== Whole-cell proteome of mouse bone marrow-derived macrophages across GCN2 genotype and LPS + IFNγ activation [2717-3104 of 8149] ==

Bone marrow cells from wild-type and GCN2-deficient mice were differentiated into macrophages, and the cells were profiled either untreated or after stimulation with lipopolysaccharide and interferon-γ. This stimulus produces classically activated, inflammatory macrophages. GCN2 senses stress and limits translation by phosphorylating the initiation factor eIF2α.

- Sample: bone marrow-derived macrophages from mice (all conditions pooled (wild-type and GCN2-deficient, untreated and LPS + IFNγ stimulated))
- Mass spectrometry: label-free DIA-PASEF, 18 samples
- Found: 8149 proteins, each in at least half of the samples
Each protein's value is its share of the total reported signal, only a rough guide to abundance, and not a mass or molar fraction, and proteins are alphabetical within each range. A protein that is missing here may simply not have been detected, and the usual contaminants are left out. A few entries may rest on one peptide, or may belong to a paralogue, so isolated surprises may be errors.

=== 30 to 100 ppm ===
4932415D10Rik (RIKEN cDNA 4932415D10 gene) [A0A1W2P6U8]; Abcb7 (Iron-sulfur clusters transporter ABCB7, mitochondrial) [Q61102]; Abhd16a (Phosphatidylserine lipase ABHD16A) [Q9Z1Q2]; Acad12 (Acyl-Coenzyme A dehydrogenase family, member 12) [D3Z7X0]; Acad9 (Complex I assembly factor ACAD9, mitochondrial) [Q8JZN5]; Acox1 (Peroxisomal acyl-coenzyme A oxidase 1) [Q9R0H0]; Actr1b (Beta-centractin) [Q8R5C5]; Adap1 (ArfGAP with dual PH domains 1) [E9PY16]; Adap2 (Arf-GAP with dual PH domain-containing protein 2) [Q8R2V5]; Adar (Double-stranded RNA-specific adenosine deaminase) [Q99MU3]; Adissp (Adipose-secreted signaling protein) [Q9D1K7]; Akr1e2 (1,5-anhydro-D-fructose reductase) [Q9DCT1]; Akr7a2 (Aflatoxin B1 aldehyde reductase member 2) [Q8CG76].
Ankrd27 (Ankyrin repeat domain-containing protein 27) [Q3UMR0]; Ano6 (Anoctamin-6) [Q6P9J9]; Aoah (Acyloxyacyl hydrolase) [O35298]; Arhgap4 (Rho GTPase-activating protein 4) [B1AUX5]; Arpin (Arpin) [Q9D0A3]; As3mt (Arsenite methyltransferase) [Q91WU5]; Asap1 (Arf-GAP with SH3 domain, ANK repeat and PH domain-containing protein 1) [Q9QWY8]; Asrgl1 (Isoaspartyl peptidase/L-asparaginase) [Q8C0M9]; Atg4b (Cysteine protease) [A0A0R4J065]; Atp13a1 (Endoplasmic reticulum transmembrane helix translocase) [Q9EPE9]; Atp6v0a2 (V-type proton ATPase 116 kDa subunit a 2) [P15920]; Atp8a1 (Phospholipid-transporting ATPase IA) [P70704]; B3gnt8 (UDP-GlcNAc:betaGal beta-1,3-N-acetylglucosaminyltransferase 8) [Q8R3I9].
Bag5 (BAG family molecular chaperone regulator 5) [Q8CI32]; Bcl2l1 (Bcl-2-like protein 1) [Q64373]; Bclaf1 (Bcl-2-associated transcription factor 1) [Q8K019]; Bdh1 (D-beta-hydroxybutyrate dehydrogenase, mitochondrial) [Q80XN0]; Bloc1s4 (Biogenesis of lysosome-related organelles complex 1 subunit 4) [Q8VED2]; Bop1 (Ribosome biogenesis protein BOP1) [P97452]; Brf2 (Transcription factor IIIB 50 kDa subunit) [Q3UAW9]; Brix1 (Ribosome biogenesis protein BRX1 homolog) [Q9DCA5]; Ca2 (Carbonic anhydrase 2) [P00920]; Cadm1 (Cell adhesion molecule 1) [Q8R5M8]; Card19 (Caspase recruitment domain-containing protein 19) [Q9D1I2]; Carhsp1 (Calcium-regulated heat stable protein 1) [Q9CR86]; Cbx5 (Chromobox protein homolog 5) [Q61686].
Ccdc124 (Coiled-coil domain-containing protein 124) [Q9D8X2]; Ccz1 (Vacuolar fusion protein CCZ1 homolog) [Q8C1Y8]; Cd274 (Programmed cell death 1 ligand 1) [Q9EP73]; Cdc123 (Translation initiation factor eIF2 assembly protein) [Q8CII2]; Cdc42bpb (Serine/threonine-protein kinase MRCK beta) [Q7TT50]; Cdc42se2 (CDC42 small effector protein 2) [Q8BGH7]; Cdk11b (Cyclin-dependent kinase 11B) [P24788]; Cdk5 (Cyclin-dependent kinase 5) [P49615]; Cdkn2aip (CDKN2A-interacting protein) [Q8BI72]; Celf1 (CUGBP Elav-like family member 1) [P28659]; Cep43 (Centrosomal protein 43) [Q66JX5]; Cers5 (Ceramide synthase 5) [Q9D6K9]; Cgnl1 (Cingulin-like protein 1) [Q6AW69].
Chm (Rab proteins geranylgeranyltransferase component A 1) [Q9QXG2]; Chmp1b2 (Charged multivesicular body protein 1B2) [Q9CQD4]; Chmp2a (Charged multivesicular body protein 2a) [Q9DB34]; Ckmt1/Ckmt2 (Creatine kinase U-type, mitochondrial) [P30275]; Clasp1 (CLIP-associating protein 1) [Q80TV8]; Clcn7 (H(+)/Cl(-) exchange transporter 7) [O70496]; Clcnka (Chloride channel protein ClC-Ka) [Q9WUB7]; Clip1 (CAP-Gly domain-containing linker protein 1) [Q922J3]; Clns1a (Chloride channel, nucleotide sensitive 1A) [Q923F1]; Clpx (ATP-dependent clpX-like chaperone, mitochondrial) [Q9JHS4]; Cmc1 (COX assembly mitochondrial protein homolog) [Q9CPZ8]; Cmtm7 (CKLF-like MARVEL transmembrane domain-containing protein 7) [Q9ESD6]; Cnot1 (CCR4-NOT transcription complex subunit 1) [Q6ZQ08].
Cnrip1 (CB1 cannabinoid receptor-interacting protein 1) [Q5M8N0]; Cog5 (Conserved oligomeric Golgi complex subunit 5) [Q8C0L8]; Col1a2 (Collagen alpha-2(I) chain) [Q01149]; Cops3 (COP9 signalosome complex subunit 3) [O88543]; Cops7a (COP9 signalosome complex subunit 7a) [Q9CZ04]; Cpox (Oxygen-dependent coproporphyrinogen-III oxidase, mitochondrial) [P36552]; Cpt2 (Carnitine O-palmitoyltransferase 2, mitochondrial) [P52825]; Crebbp (Histone lysine acetyltransferase CREBBP) [P45481]; Creld2 (Protein disulfide isomerase Creld2) [Q9CYA0]; Csf2ra (Granulocyte-macrophage colony-stimulating factor receptor subunit alpha) [Q00941]; Csnk1a1 (Casein kinase I isoform alpha) [Q8BK63]; Cstf1 (Cleavage stimulation factor subunit 1) [Q99LC2]; Cstf3 (Cleavage stimulation factor subunit 3) [Q99LI7].
Cul2 (Cullin-2) [Q9D4H8]; Cul3 (Cullin-3) [Q9JLV5]; Cwf19l1 (CWF19-like protein 1) [Q8CI33]; Cyb5b (Cytochrome b5 type B) [Q9CQX2]; Daglb (Diacylglycerol lipase-beta) [Q91WC9]; Dap3 (Small ribosomal subunit protein mS29) [Q9ER88]; Dcaf8 (DDB1- and CUL4-associated factor 8) [Q8N7N5]; Ddx41 (Probable ATP-dependent RNA helicase DDX41) [Q91VN6]; Dhcr7 (7-dehydrocholesterol reductase) [O88455]; Dhodh (Dihydroorotate dehydrogenase (quinone), mitochondrial) [O35435]; Dnajc11 (DnaJ homolog subfamily C member 11) [Q5U458]; Dnajc8 (DnaJ homolog subfamily C member 8) [Q6NZB0]; Dnph1 (5-hydroxymethyl-dUMP N-hydrolase) [Q80VJ3].
Dpm1 (Dolichol-phosphate mannosyltransferase subunit 1) [O70152]; Dse (Dermatan-sulfate epimerase) [Q8BLI4]; Dut (Deoxyuridine 5'-triphosphate nucleotidohydrolase) [Q9CQ43]; Echdc1 (Ethylmalonyl-CoA decarboxylase) [Q9D9V3]; Edc3 (Enhancer of mRNA-decapping protein 3) [Q8K2D3]; Ehbp1l1 (EH domain-binding protein 1-like protein 1) [E9QP49]; Ehmt1 (Histone-lysine N-methyltransferase EHMT1) [Q5DW34]; Eif2b5 (Translation initiation factor eIF2B subunit epsilon) [Q8CHW4]; Eloa (Elongin-A) [Q8CB77]; Elp1 (Elongator complex protein 1) [Q7TT37]; Elp3 (Elongator complex protein 3) [Q9CZX0]; Emd (Emerin) [O08579]; Engase (Cytosolic endo-beta-N-acetylglucosaminidase) [Q8BX80].
Epn1 (Epsin-1) [Q80VP1]; Ercc2 (General transcription and DNA repair factor IIH helicase subunit XPD) [O08811]; Eri1 (3'-5' exoribonuclease 1) [Q7TMF2]; Erlin1 (Erlin-1) [Q91X78]; Exosc4 (Exosome complex component RRP41) [Q921I9]; Exosc6 (Exosome complex component MTR3) [Q8BTW3]; Faf2 (FAS-associated factor 2) [Q3TDN2]; Faim (Fas apoptotic inhibitory molecule 1) [Q9WUD8]; Fam114a2 (Protein FAM114A2) [Q8VE88]; Fam50a (Protein FAM50A) [Q9WV03]; Far1 (Fatty acyl-CoA reductase 1) [Q922J9]; Fblim1 (Filamin-binding LIM protein 1) [Q71FD7]; Fbxl8 (F-box/LRR-repeat protein 8) [Q8CIG9].
Fhod1 (FH1/FH2 domain-containing protein 1) [Q6P9Q4]; Fmnl3 (Formin-like protein 3) [Q6ZPF4]; Fn1 (Fibronectin) [A0A087WR50]; Fnbp1l (Formin-binding protein 1-like) [A0A5F8MPQ8]; Fryl (FRY-like transcription coactivator) [F8VQ05]; Gatad2a (Transcriptional repressor p66 alpha) [Q8CHY6]; Gdpd1 (Lysophospholipase D GDPD1) [Q9CRY7]; Gga2 (ADP-ribosylation factor-binding protein GGA2) [Q6P5E6]; Gigyf2 (GRB10-interacting GYF protein 2) [Q6Y7W8]; Gins3 (DNA replication complex GINS protein PSF3) [Q9CY94]; Gk (Glycerol kinase) [Q64516]; Gosr2 (Golgi SNAP receptor complex member 2) [O35166]; Gpr137b (Integral membrane protein GPR137B) [Q8BNQ3].
Gpr84 (G-protein coupled receptor 84) [Q8CIM5]; Gpx4 (Phospholipid hydroperoxide glutathione peroxidase GPX4) [O70325]; Gss (Glutathione synthetase) [P51855]; Gtf2a1 (Transcription initiation factor IIA subunit 1) [Q99PM3]; Gtf2a2 (Transcription initiation factor IIA subunit 2) [Q80ZM7]; Gtf2f2 (General transcription factor IIF subunit 2) [Q8R0A0]; Heatr1 (HEAT repeat-containing protein 1) [G3X9B1]; Heatr3 (HEAT repeat-containing protein 3) [Q8BQM4]; Herc1 (HECT and RLD domain-containing E3 ubiquitin protein ligase family member 1) [E9PZP8]; Hgfac (Hepatocyte growth factor activator serine protease) [Q9R098]; Hmgcs1 (Hydroxymethylglutaryl-CoA synthase, cytoplasmic) [Q8JZK9]; Hnrnpll (Heterogeneous nuclear ribonucleoprotein L-like) [Q921F4]; Hsdl1 (Inactive hydroxysteroid dehydrogenase-like protein 1) [Q8BTX9].
Hycc1 (Hyccin) [Q6P9N1]; Ifitm6 (Interferon-induced transmembrane protein 6) [A0A1B0GS75]; Ilf2 (Interleukin enhancer-binding factor 2) [Q9CXY6]; Impa2 (Inositol monophosphatase 2) [Q91UZ5]; Irf3 (Interferon regulatory factor 3) [P70671]; Itgb5 (Integrin beta-5) [O70309]; Katnb1 (Katanin p80 WD40 repeat-containing subunit B1) [Q8BG40]; Lacc1 (Purine nucleoside phosphorylase LACC1) [Q8BZT9]; Lamtor2 (Ragulator complex protein LAMTOR2) [Q9JHS3]; Lemd2 (LEM domain-containing protein 2) [Q6DVA0]; Letmd1 (LETM1 domain-containing protein 1) [Q924L1]; Lin7c (Protein lin-7 homolog C) [O88952]; Lmtk2 (Serine/threonine-protein kinase LMTK2) [Q3TYD6].
Lrch4 (Leucine-rich repeat and calponin homology domain-containing protein 4) [Q921G6]; Lrp1b (Low-density lipoprotein receptor-related protein 1B) [Q9JI18]; Lst1 (Leukocyte-specific transcript 1 protein) [O08843]; Luc7l3 (Luc7-like protein 3) [Q5SUF2]; Maff (Transcription factor MafF) [O54791]; Man1c1 (alpha-1,2-Mannosidase) [Q6NXK9]; Maoa (Amine oxidase [flavin-containing] A) [Q64133]; Map2k5 (Dual specificity mitogen-activated protein kinase kinase 5) [Q9WVS7]; Mbd1 (Methyl-CpG-binding domain protein 1) [Q9Z2E2]; Mccc1 (Methylcrotonoyl-CoA carboxylase subunit alpha, mitochondrial) [Q99MR8]; Mecr (Enoyl-[acyl-carrier-protein] reductase, mitochondrial) [Q9DCS3]; Mepce (7SK snRNA methylphosphate capping enzyme) [Q8K3A9]; Mgat2 (Alpha-1,6-mannosyl-glycoprotein 2-beta-N-acetylglucosaminyltransferase) [Q921V5].
Mitf (Microphthalmia-associated transcription factor) [Q08874]; Mkrn2 (E3 ubiquitin-protein ligase makorin-2) [Q9ERV1]; Mon2 (Protein MON2 homolog) [Q80TL7]; Morc3 (MORC family CW-type zinc finger protein 3) [F7BJB9]; Mospd2 (Motile sperm domain-containing protein 2) [Q9CWP6]; Mpc2 (Mitochondrial pyruvate carrier 2) [Q9D023]; Mpi (Mannose-6-phosphate isomerase) [Q924M7]; Mrpl15 (Large ribosomal subunit protein uL15m) [Q9CPR5]; Mrpl16 (Large ribosomal subunit protein uL16m) [Q99N93]; Mrpl43 (39S ribosomal protein L43, mitochondrial) [Q5RL20]; Mrps6 (Small ribosomal subunit protein bS6m) [P58064]; Mt1 (Metallothionein-1) [P02802]; Mt2 (Metallothionein-2) [P02798].
Mtss1 (Protein MTSS 1) [Q8R1S4]; Mtx2 (Metaxin-2) [O88441]; Mvd (Diphosphomevalonate decarboxylase) [Q99JF5]; Myadm (Myeloid-associated differentiation marker) [O35682]; Myh7b (Myosin-7B) [A2AQP0]; Myo1d (Unconventional myosin-Id) [Q5SYD0]; Nadk (NAD kinase) [P58058]; Nat10 (RNA cytidine acetyltransferase) [Q8K224]; Ncbp1 (Nuclear cap-binding protein subunit 1) [Q3UYV9]; Nck1 (SH2/SH3 adapter protein Nck1) [Q99M51]; Ncoa5 (Nuclear receptor coactivator 5) [Q91W39]; Ndrg3 (Protein NDRG3) [Q9QYF9]; Ndst4 (Bifunctional heparan sulfate N-deacetylase/N-sulfotransferase 4) [Q9EQW8].
Ndufa7 (NADH dehydrogenase [ubiquinone] 1 alpha subcomplex subunit 7) [Q9Z1P6]; Ndufa9 (NADH dehydrogenase [ubiquinone] 1 alpha subcomplex subunit 9, mitochondrial) [Q9DC69]; Ndufaf2 (NADH dehydrogenase [ubiquinone] 1 alpha subcomplex assembly factor 2) [Q59J78]; Ndufaf5 (Arginine-hydroxylase NDUFAF5, mitochondrial) [A2APY7]; Ndufb2 (NADH dehydrogenase [ubiquinone] 1 beta subcomplex subunit 2, mitochondrial) [Q9CPU2]; Ndufb6 (NADH dehydrogenase [ubiquinone] 1 beta subcomplex subunit 6) [Q3UIU2]; Nebl (LIM zinc-binding domain-containing Nebulette) [Q9DC07]; Nedd4l (HECT-type E3 ubiquitin transferase) [A0A494B953]; Nedd8 (Ubiquitin-like protein NEDD8) [P29595]; Nemf (Ribosome quality control complex subunit NEMF) [Q8CCP0]; Nol6 (Nucleolar protein 6) [Q8R5K4]; Npm3 (Nucleoplasmin-3) [Q9CPP0]; Nrf1 (Nrf1 protein) [Q99K73].
Nrp2 (Neuropilin-2) [O35375]; Nsdhl (Sterol-4-alpha-carboxylate 3-dehydrogenase, decarboxylating) [Q9R1J0]; Nudt5 (ADP-sugar pyrophosphatase) [Q9JKX6]; Nup160 (Nuclear pore complex protein Nup160) [Q9Z0W3]; Nup54 (Nuclear pore complex protein Nup54) [Q8BTS4]; Oga (Protein O-GlcNAcase) [Q9EQQ9]; Ogfr (Opioid growth factor receptor) [Q99PG2]; Opa1 (Dynamin-like GTPase OPA1, mitochondrial) [P58281]; Otud4 (OTU domain-containing protein 4) [B2RRE7]; Paox (Peroxisomal N(1)-acetyl-spermine/spermidine oxidase) [Q8C0L6]; Parp12 (Protein mono-ADP-ribosyltransferase PARP12) [Q8BZ20]; Pcid2 (PCI domain-containing protein 2) [Q8BFV2]; Pcp4l1 (Purkinje cell protein 4-like protein 1) [Q6W8Q3].
Pdap1 (28 kDa heat- and acid-stable phosphoprotein) [Q3UHX2]; Pdcd4 (Programmed cell death protein 4) [Q61823]; Pdk1 ([Pyruvate dehydrogenase (acetyl-transferring)] kinase isozyme 1, mitochondrial) [Q8BFP9]; Pdk3 ([Pyruvate dehydrogenase (acetyl-transferring)] kinase isozyme 3, mitochondrial) [Q922H2]; Peak1 (Inactive tyrosine-protein kinase PEAK1) [Q69Z38]; Pes1 (Pescadillo homolog) [Q9EQ61]; Pigk (GPI-anchor transamidase) [Q9CXY9]; Pign (GPI ethanolamine phosphate transferase 1) [A0A087WQ32]; Pik3c3 (Phosphatidylinositol 3-kinase catalytic subunit type 3) [Q6PF93]; Plcb4 (1-phosphatidylinositol 4,5-bisphosphate phosphodiesterase) [Q91UZ1]; Plekhf2 (Pleckstrin homology domain-containing family F member 2) [Q91WB4]; Plgrkt (Plasminogen receptor (KT)) [Q9D3P8]; Plxna1 (Plexin-A1) [P70206].
Poldip2 (Polymerase delta-interacting protein 2) [Q91VA6]; Pole3 (DNA polymerase epsilon subunit 3) [Q9JKP7]; Polr1c (DNA-directed RNA polymerases I and III subunit RPAC1) [P52432]; Polr2i (DNA-directed RNA polymerase II subunit RPB9) [P60898]; Pon2 (Serum paraoxonase/arylesterase 2) [Q62086]; Ppm1b (Protein-serine/threonine phosphatase) [Q99NF7]; Ppp1r12c (Protein phosphatase 1 regulatory subunit 12C) [Q3UMT1]; Ppp2r5a (Serine/threonine-protein phosphatase 2A 56 kDa regulatory subunit alpha isoform) [Q6PD03]; Ppp4r3a (Serine/threonine-protein phosphatase 4 regulatory subunit 3A) [Q6P2K6]; Prcp (Lysosomal Pro-X carboxypeptidase) [Q7TMR0]; Prkar2a (cAMP-dependent protein kinase type II-alpha regulatory subunit) [A0A0A6YX73]; Prpf38b (Pre-mRNA-splicing factor 38B) [Q80SY5]; Prpf40a (Pre-mRNA-processing factor 40 homolog A) [Q9R1C7].
Prps2 (Ribose-phosphate pyrophosphokinase 2) [Q9CS42]; Psd4 (PH and SEC7 domain-containing protein 4) [Q8BLR5]; Psmg1 (Proteasome assembly chaperone 1) [Q9JK23]; Ptpn11 (Tyrosine-protein phosphatase non-receptor type 11) [P35235]; Ptpn23 (Tyrosine-protein phosphatase non-receptor type 23) [Q6PB44]; Ptpre (Receptor-type tyrosine-protein phosphatase epsilon) [P49446]; Ptrhd1 (Putative peptidyl-tRNA hydrolase PTRHD1) [D3Z4S3]; Pum3 (Pumilio homolog 3) [Q8BKS9]; Pvr (Poliovirus receptor) [Q8K094]; Pycr3 (Pyrroline-5-carboxylate reductase 3) [Q9DCC4]; Rabep2 (Rab GTPase-binding effector protein 2) [Q91WG2]; Rabgef1 (Rab5 GDP/GTP exchange factor) [Q9JM13]; Ralgapa2 (Ral GTPase-activating protein subunit alpha-2) [A3KGS3].
Ranbp10 (Ran-binding protein 10) [Q6VN19]; Rbm12 (RNA-binding protein 12) [Q8R4X3]; Rbm7 (RNA-binding protein 7) [Q9CQT2]; Rbmxl1 (RNA binding motif protein, X-linked-like-1) [Q91VM5]; Rbx1 (E3 ubiquitin-protein ligase RBX1) [P62878]; Rel (Proto-oncogene c-Rel) [P15307]; Rgp1 (RAB6A-GEF complex partner protein 2) [Q8BHT7]; Rhbdf2 (Inactive rhomboid protein 2) [Q80WQ6]; Rhot1 (Mitochondrial Rho GTPase 1) [Q8BG51]; Rida (2-iminobutanoate/2-iminopropanoate deaminase) [P52760]; Riok2 (Serine/threonine-protein kinase RIO2) [Q9CQS5]; Riox2 (Ribosomal oxygenase 2) [Q8CD15]; Rnaseh2b (Ribonuclease H2 subunit B) [Q80ZV0].
Rnmt (mRNA cap guanine-N(7) methyltransferase) [Q9D0L8]; Rpa2 (Replication protein A 32 kDa subunit) [Q62193]; Rprd1b (Regulation of nuclear pre-mRNA domain-containing protein 1B) [Q9CSU0]; Rps6ka4 (Ribosomal protein S6 kinase alpha-4) [Q9Z2B9]; Rrm1 (Ribonucleoside-diphosphate reductase large subunit) [P07742]; Rwdd1 (RWD domain-containing protein 1) [Q9CQK7]; Rwdd4 (RWD domain-containing protein 4) [Q9CPR1]; Saa3 (Serum amyloid A-3 protein) [P04918]; Sar1b (Small COPII coat GTPase SAR1B) [Q9CQC9]; Sash1 (SAM and SH3 domain-containing protein 1) [P59808]; Scaf4 (SR-related and CTD-associated factor 4) [Q7TSH6]; Scrib (Protein scribble homolog) [Q80U72]; Sdhc (Succinate dehydrogenase cytochrome b560 subunit, mitochondrial) [Q9CZB0].
Sdhd (Succinate dehydrogenase [ubiquinone] cytochrome b small subunit, mitochondrial) [Q9CXV1]; Sec11c (Signal peptidase complex catalytic subunit SEC11C) [Q9D8V7]; Sec24b (Sec24-related gene family, member B (S. cerevisiae)) [Q80ZX0]; Sec24d (Sec24-related gene family, member D (S. cerevisiae)) [Q6NXL1]; Selenoi (Ethanolaminephosphotransferase 1) [Q80TA1]; Setd1a (Histone-lysine N-methyltransferase SETD1A) [E9PYH6]; Sf3a2 (Splicing factor 3A subunit 2) [G3UVU2]; Sgsh (Heparan N-sulfatase) [Q9EQ08]; Shoc2 (Leucine-rich repeat protein SHOC-2) [O88520]; Sirt1 (NAD-dependent protein deacetylase sirtuin-1) [Q923E4]; Slc12a7 (Solute carrier family 12 member 7) [Q9WVL3]; Slc12a9 (Solute carrier family 12 member 9) [Q99MR3]; Slc17a5 (Sialin) [Q8BN82].
Slc1a5 (Amino acid transporter) [Q9ESU7]; Slc27a1 (Long-chain fatty acid transport protein 1) [Q60714]; Slc27a4 (Long-chain fatty acid transport protein 4) [Q91VE0]; Slc44a1 (Choline transporter-like protein 1) [Q6X893]; Slc9a9 (Sodium/hydrogen exchanger 9) [Q8BZ00]; Slco4a1 (Solute carrier organic anion transporter family member 4A1) [Q8K078]; Smap1 (Stromal membrane-associated protein 1) [Q91VZ6]; Smarcc2 (SWI/SNF complex subunit SMARCC2) [Q6PDG5]; Smarcd2 (SWI/SNF-related matrix-associated actin-dependent regulator of chromatin subfamily D member 2) [Q99JR8]; Snf8 (Vacuolar-sorting protein SNF8) [Q9CZ28]; Snrpb2 (U2 small nuclear ribonucleoprotein B'') [Q9CQI7]; Snx24 (Sorting nexin-24) [Q9CRB0]; Sod2 (Superoxide dismutase [Mn], mitochondrial) [P09671].
Son (Protein SON) [H9KV00]; Sp140 (Sp140 nuclear body protein) [Q6NSQ5]; Spp2 (Secreted phosphoprotein 24) [Q8K1I3]; Sra1 (Steroid receptor RNA activator 1) [Q80VJ2]; Srbd1 (S1 RNA-binding domain-containing protein 1) [Q497V5]; Srp72 (Signal recognition particle subunit SRP72) [F8VQC1]; Srpk2 (SRSF protein kinase 2) [O54781]; Srpra (Signal recognition particle receptor subunit alpha) [Q9DBG7]; Srsf4 (Serine/arginine-rich splicing factor 4) [Q8VE97]; Stag1 (Cohesin subunit SA-1) [Q9D3E6]; Stard3nl (STARD3 N-terminal-like protein) [Q9DCI3]; Stat2 (Signal transducer and activator of transcription) [Q9QXJ2]; Stk38 (Serine/threonine-protein kinase 38) [Q91VJ4].
Strn3 (Striatin-3) [B2RQS1]; Supt5h (Transcription elongation factor SPT5) [O55201]; Syne3 (Nesprin-3) [Q4FZC9]; Tacc1 (Transforming acidic coiled-coil-containing protein 1) [Q6Y685]; Tbc1d10a (TBC1 domain family member 10A) [P58802]; Tbc1d17 (TBC1 domain family member 17) [Q8BYH7]; Tbk1 (Serine/threonine-protein kinase TBK1) [Q9WUN2]; Tbxas1 (Thromboxane-A synthase) [P36423]; Tdrd7 (Tudor domain-containing protein 7) [Q8K1H1]; Telo2 (Telomere length regulation protein TEL2 homolog) [Q9DC40]; Tfip11 (Tuftelin-interacting protein 11) [Q9ERA6]; Tgfbi (Transforming growth factor-beta-induced protein ig-h3) [P82198]; Tha1 (L-threonine aldolase) [Q6XPS7].
Thoc1 (THO complex subunit 1) [Q8R3N6]; Tma16 (Translation machinery-associated protein 16) [Q9CR02]; Tmem19 (Transmembrane protein 19) [Q91W52]; Tmem205 (Transmembrane protein 205) [Q91XE8]; Tmem30a (Cell cycle control protein 50A) [Q8VEK0]; Tmlhe (Trimethyllysine dioxygenase, mitochondrial) [Q91ZE0]; Tomm5 (Mitochondrial import receptor subunit TOM5 homolog) [B1AXP6]; Tomm6 (Mitochondrial import receptor subunit TOM6 homolog) [Q9CQN3]; Tor4a (Torsin-4A) [Q8BH02]; Trappc11 (Trafficking protein particle complex subunit 11) [B2RXC1]; Trim30a (Tripartite motif-containing protein 30A) [P15533]; Trip12 (E3 ubiquitin-protein ligase TRIP12) [G5E870]; Trip4 (Activating signal cointegrator 1) [Q9QXN3].
Tsc2 (Tuberin) [A0A2I3BPP1]; Tsfm (Elongation factor Ts, mitochondrial) [Q9CZR8]; Tsnax (Translin-associated protein X) [Q9QZE7]; Tsr1 (Pre-rRNA-processing protein TSR1 homolog) [Q5SWD9]; Ttc1 (Tetratricopeptide repeat protein 1) [Q91Z38]; Uba5 (Ubiquitin-like modifier-activating enzyme 5) [Q8VE47]; Ubap1 (Ubiquitin-associated protein 1) [Q8BH48]; Ube2g2 (Ubiquitin-conjugating enzyme E2 G2) [P60605]; Ube2v2 (Ubiquitin-conjugating enzyme E2 variant 2) [Q9D2M8]; Ube3a (Ubiquitin-protein ligase E3A) [O08759]; Ubl4a (Ubiquitin-like protein 4A) [P21126]; Ugdh (UDP-glucose 6-dehydrogenase) [O70475]; Unc119 (Protein unc-119 homolog A) [Q9Z2R6].
Urm1 (Ubiquitin-related modifier 1) [Q9D2P4]; Usp19 (Ubiquitin carboxyl-terminal hydrolase 19) [Q3UJD6]; Utp14a (U3 small nucleolar RNA-associated protein 14 homolog A) [Q640M1]; Utp15 (U3 small nucleolar RNA-associated protein 15 homolog) [Q8C7V3]; Vav3 (Guanine nucleotide exchange factor VAV3) [Q9R0C8]; Vbp1 (Prefoldin subunit 3) [P61759]; Vkorc1 (Vitamin K epoxide reductase complex subunit 1) [Q9CRC0]; Vps13a (Intermembrane lipid transfer protein VPS13A) [Q5H8C4]; Vps16 (Vacuolar protein sorting-associated protein 16 homolog) [G3X8X7]; Vps26b (Vacuolar protein sorting-associated protein 26B) [Q8C0E2]; Washc4 (WASH complex subunit 4) [Q3UMB9]; Wbp11 (WW domain-binding protein 11) [Q923D5]; Wdfy3 (WD repeat and FYVE domain-containing protein 3) [Q6VNB8].
Wdr11 (WD repeat-containing protein 11) [G5E8J3]; Wdr18 (WD repeat-containing protein 18) [Q4VBE8]; Wdr37 (WD repeat-containing protein 37) [Q8CBE3]; Wdr81 (WD repeat-containing protein 81) [Q5ND34]; Xaf1 (XIAP-associated factor 1) [Q5NBU8]; Yipf3 (Protein YIPF3) [Q3UDR8]; Yipf5 (Protein YIPF5) [Q9EQQ2]; Yrdc (Threonylcarbamoyl-AMP synthase) [Q3U5F4]; Zeb2 (Zinc finger E-box-binding homeobox 2) [Q9R0G7]; Znf706 (Zinc finger protein 706) [Q9D115]; Zzef1 (Zinc finger ZZ-type and EF-hand domain-containing protein 1) [A0A140LJ04].